## Smooth, isoform T (sm) in Drosophila melanogaster

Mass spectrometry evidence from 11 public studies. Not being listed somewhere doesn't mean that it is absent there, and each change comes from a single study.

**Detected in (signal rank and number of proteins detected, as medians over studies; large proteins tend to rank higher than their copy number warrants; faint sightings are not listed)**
• testis [no. 50 of 5700 (1 study)]
• head [no. 780 of 5300 (3 studies, 490 to 1200)]
• prepupa [no. 1700 of 6900 (1 study)]
• flight muscle [no. 1100 of 2200 (1 study)]
• larva [no. 2200 of 5000 (1 study)]

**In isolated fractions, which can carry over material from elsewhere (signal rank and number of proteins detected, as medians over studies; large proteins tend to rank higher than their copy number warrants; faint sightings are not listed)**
• brain, mitochondria [no. 370 of 2000 (1 study)]

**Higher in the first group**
• indirect flight muscles of adult Drosophila melanogaster | salm knockdown vs wild type | 2.3× (n=2)
• whole third instar Drosophila melanogaster larvae | heterozygous dilp1 mutation vs mtDNA mutator alone | 1.9× (n=4)

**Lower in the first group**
• whole third instar Drosophila melanogaster larvae | POLγ exonuclease-deficient mtDNA mutator vs tamas wild-type control | 2.1× (n=4)
• Drosophila melanogaster prepupae | Lsp2 knockdown vs control | 2× (n=6)
• Drosophila S2R+ cells | Fl(2)d knockdown vs lacZ control knockdown | quantified only in lacZ control (n=4)

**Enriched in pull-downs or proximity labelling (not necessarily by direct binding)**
• immunoprecipitates from synaptosome preparations of adult Drosophila melanogaster heads | anti-BRP immunoprecipitation vs IgG control | 7.6× (n=4)

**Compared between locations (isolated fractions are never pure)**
• Drosophila melanogaster | jump muscle vs flight muscle | 2× higher (n=2)